**Nsrp1, Nuclear speckle splicing regulatory protein 1 in Rattus norvegicus**

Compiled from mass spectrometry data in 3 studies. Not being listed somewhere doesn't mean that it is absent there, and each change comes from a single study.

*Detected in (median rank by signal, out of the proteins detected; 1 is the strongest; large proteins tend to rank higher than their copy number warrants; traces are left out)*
- R28 cells  #2400 of 4200 (1 study)
- NR8383 cells  #3500 of 6000 (1 study)
- INS-1E cells  #4700 of 10000 (1 study)

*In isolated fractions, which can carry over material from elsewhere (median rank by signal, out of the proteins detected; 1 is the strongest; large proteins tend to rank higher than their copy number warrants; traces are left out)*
- INS-1E cells, membranes  #2500 of 9300 (1 study)
- INS-1E cells, nucleus  #2700 of 9300 (1 study)

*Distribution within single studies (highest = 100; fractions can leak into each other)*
- fractions of INS-1E cells: membranes 100, nucleus 99, whole 39

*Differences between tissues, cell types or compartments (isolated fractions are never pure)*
- membrane fraction vs total lysate, in Rattus norvegicus INS-1E cells: 2.1× higher (n=3)
- nucleus vs total lysate, in Rattus norvegicus INS-1E cells: 2.4× higher (n=3)